Proteome of human HL-60 myeloid leukemia cells (rows 1–211 of 5719)

HL-60 is a human promyelocytic leukemia cell line that is widely used as a model of neutrophil differentiation. Whole-cell lysates of cultured cells were digested and measured by label-free mass spectrometry. The line was profiled alongside many other acute myeloid leukemia lines.

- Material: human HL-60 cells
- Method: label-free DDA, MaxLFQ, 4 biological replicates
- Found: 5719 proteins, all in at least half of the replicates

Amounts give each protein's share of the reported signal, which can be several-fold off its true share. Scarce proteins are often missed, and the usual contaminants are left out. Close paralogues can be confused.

1. MPO [20000 ppm]
2. HSPD1 [13000 ppm]
3. P4HB [13000 ppm]
4. CALR [12000 ppm]
5. ACTG1 [12000 ppm]
6. H2BC4/H2BC12/H2BC12L/… [10000 ppm]
7. EEF1A1/EEF1A1P5 [10000 ppm]
8. HSP90AB1 [9500 ppm]
9. H2AC18/H2AC20 [8900 ppm]
10. GAPDH [7900 ppm]
11. HSPA5 [7700 ppm]
12. TUBB [7200 ppm]
13. TUBA1B [7100 ppm]
14. HSP90B1 [7100 ppm]
15. ENO1 [6100 ppm]
16. CANX [5900 ppm]
17. ATP5F1B [5300 ppm]
18. HSPA8 [5100 ppm]
19. LRPPRC [5100 ppm]
20. PRKDC [4900 ppm]
21. H4C1 [4800 ppm]
22. ATP5F1A [4800 ppm]
23. H1-2 [4800 ppm]
24. EEF2 [4600 ppm]
25. PKM [4600 ppm]
26. MYH9 [4500 ppm]
27. ALDOA [4400 ppm]
28. NCL [4300 ppm]
29. MDH2 [4200 ppm]
30. HSPA9 [4100 ppm]
31. HSP90AA1 [3800 ppm]
32. GANAB [3600 ppm]
33. NPM1 [3600 ppm]
34. LCP1 [3400 ppm]
35. H3C15 [3300 ppm]
36. CAT [3200 ppm]
37. HNRNPA2B1 [3200 ppm]
38. PGK1 [3000 ppm]
39. PRDX1 [3000 ppm]
40. TUFM [2900 ppm]
41. PDIA3 [2900 ppm]
42. PPIA [2900 ppm]
43. HNRNPU [2900 ppm]
44. MSN [2800 ppm]
45. PHB1 [2700 ppm]
46. SHMT2 [2700 ppm]
47. PDIA6 [2500 ppm]
48. RPN1 [2500 ppm]
49. HADHA [2400 ppm]
50. CLTC [2400 ppm]
51. LDHA [2300 ppm]
52. TPI1 [2200 ppm]
53. CFL1 [2200 ppm]
54. HNRNPK [2200 ppm]
55. FASN [2200 ppm]
56. RPS4X [2100 ppm]
57. HYOU1 [2100 ppm]
58. IMMT [2000 ppm]
59. CCT8 [2000 ppm]
60. SLC25A6 [2000 ppm]
61. PHB2 [2000 ppm]
62. PDIA4 [2000 ppm]
63. CORO1A [2000 ppm]
64. IMPDH2 [2000 ppm]
65. VDAC2 [2000 ppm]
66. HNRNPM [1900 ppm]
67. MOB4 [1900 ppm]
68. HNRNPA1 [1900 ppm]
69. CCT3 [1900 ppm]
70. RPS3A [1800 ppm]
71. RPS3 [1800 ppm]
72. TKT [1800 ppm]
73. CCT2 [1800 ppm]
74. RPL3 [1800 ppm]
75. PRDX3 [1800 ppm]
76. HNRNPC [1800 ppm]
77. TCP1 [1800 ppm]
78. EEF1G [1800 ppm]
79. TLN1 [1800 ppm]
80. RPS27A [1700 ppm]
81. DHX9 [1700 ppm]
82. PRKCSH [1700 ppm]
83. ACTN4 [1700 ppm]
84. RACK1 [1700 ppm]
85. DDX5 [1600 ppm]
86. DYNC1H1 [1600 ppm]
87. PARP1 [1600 ppm]
88. LDHB [1600 ppm]
89. PPIB [1600 ppm]
90. FLNA [1600 ppm]
91. NME2 [1600 ppm]
92. RAN [1600 ppm]
93. CCT6A [1600 ppm]
94. CCT4 [1600 ppm]
95. EIF4A1 [1500 ppm]
96. PA2G4 [1500 ppm]
97. CCT5 [1500 ppm]
98. ERP29 [1500 ppm]
99. HSPE1 [1500 ppm]
100. HNRNPL [1500 ppm]
101. RPS2 [1500 ppm]
102. MCM3 [1400 ppm]
103. HSPH1 [1400 ppm]
104. LONP1 [1400 ppm]
105. CCT7 [1400 ppm]
106. VCP [1400 ppm]
107. ACO2 [1400 ppm]
108. GPI [1400 ppm]
109. MTHFD1 [1300 ppm]
110. VDAC1 [1300 ppm]
111. FN1 [1300 ppm]
112. MCM6 [1300 ppm]
113. XRCC6 [1300 ppm]
114. HNRNPH1 [1300 ppm]
115. TRIM28 [1300 ppm]
116. SND1 [1300 ppm]
117. UBA1 [1300 ppm]
118. LMAN1 [1300 ppm]
119. STIP1 [1300 ppm]
120. RPL11 [1300 ppm]
121. HMGB1/HMGB1P1 [1300 ppm]
122. KPNB1 [1300 ppm]
123. RPN2 [1300 ppm]
124. EPRS1 [1300 ppm]
125. ACLY [1300 ppm]
126. ARHGDIB [1300 ppm]
127. PHGDH [1300 ppm]
128. IPO5 [1300 ppm]
129. CSE1L [1200 ppm]
130. MCM7 [1200 ppm]
131. ESYT1 [1200 ppm]
132. UQCRC2 [1200 ppm]
133. HADHB [1200 ppm]
134. DDX21 [1200 ppm]
135. GCN1 [1200 ppm]
136. ETFA [1200 ppm]
137. TPM3 [1200 ppm]
138. CS [1200 ppm]
139. RPL7A [1200 ppm]
140. CLIC1 [1200 ppm]
141. TRAP1 [1200 ppm]
142. FH [1200 ppm]
143. NUP210 [1200 ppm]
144. PFN1 [1200 ppm]
145. RPL4 [1200 ppm]
146. GLUD1 [1200 ppm]
147. PRTN3 [1200 ppm]
148. TUBB4B [1200 ppm]
149. PABPC1 [1200 ppm]
150. RPL8 [1200 ppm]
151. CAD [1200 ppm]
152. SET [1200 ppm]
153. RPL15 [1200 ppm]
154. HNRNPR [1100 ppm]
155. ANPEP [1100 ppm]
156. TALDO1 [1100 ppm]
157. ACAT1 [1100 ppm]
158. TXNDC5 [1100 ppm]
159. ALDH18A1 [1100 ppm]
160. RPL6 [1100 ppm]
161. GOT2 [1100 ppm]
162. C1QBP [1100 ppm]
163. SNRNP200 [1100 ppm]
164. DDX39B [1100 ppm]
165. TMSB4X [1100 ppm]
166. XRCC5 [1100 ppm]
167. NNT [1100 ppm]
168. YWHAE [1100 ppm]
169. ATP1A1 [1100 ppm]
170. ATP2A2 [1100 ppm]
171. RPSA [1100 ppm]
172. HNRNPD [1100 ppm]
173. IDH2 [1100 ppm]
174. VDAC3 [1100 ppm]
175. RPS5 [1000 ppm]
176. ANXA5 [1000 ppm]
177. RPS9 [1000 ppm]
178. PGAM1 [1000 ppm]
179. DDOST [1000 ppm]
180. ATIC [1000 ppm]
181. ATAD3A [1000 ppm]
182. BCAP31 [1000 ppm]
183. PCNA [990 ppm]
184. RPL7 [990 ppm]
185. PCBP1 [980 ppm]
186. SDHA [980 ppm]
187. RBBP4 [970 ppm]
188. RPLP2 [970 ppm]
189. H2AZ2/H2AZ1 [970 ppm]
190. RPLP0/RPLP0P6 [970 ppm]
191. PAICS [970 ppm]
192. SFPQ [960 ppm]
193. SERBP1 [960 ppm]
194. PTBP1 [960 ppm]
195. UGGT1 [960 ppm]
196. LMNB1 [960 ppm]
197. FBL [950 ppm]
198. PRPF8 [950 ppm]
199. PTGES3 [930 ppm]
200. MAN2B1 [930 ppm]
201. GART [930 ppm]
202. TAGLN2 [930 ppm]
203. YWHAZ [920 ppm]
204. PRDX4 [910 ppm]
205. MCM4 [910 ppm]
206. PGD [900 ppm]
207. SYNCRIP [900 ppm]
208. NONO [900 ppm]
209. RPL10A [890 ppm]
210. RPL18A [890 ppm]
211. EIF5A/EIF5AL1 [890 ppm]

Myeloperoxidase, the main azurophil granule enzyme of promyelocytes, is the single most abundant protein. ER chaperones such as calreticulin, protein disulfide-isomerase, BiP, endoplasmin and calnexin also rank unusually high, consistent with active synthesis of granule proteins.